ERG3 (Delta(7)-sterol 5(6)-desaturase ERG3) in Candida albicans

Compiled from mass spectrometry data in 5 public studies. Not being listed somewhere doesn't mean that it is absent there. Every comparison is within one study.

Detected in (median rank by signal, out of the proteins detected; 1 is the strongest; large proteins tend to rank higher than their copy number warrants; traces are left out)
  cultured cells  rank 1200 of 3600 (3 studies, 1000 to 1400)
  bone marrow-derived macrophages (Mus musculus with Candida albicans)  rank 3900 of 9300 (1 study)

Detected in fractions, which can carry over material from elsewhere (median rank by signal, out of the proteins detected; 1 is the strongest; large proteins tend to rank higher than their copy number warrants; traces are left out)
  cultured cells, mitochondria  rank 570 of 2000 (1 study)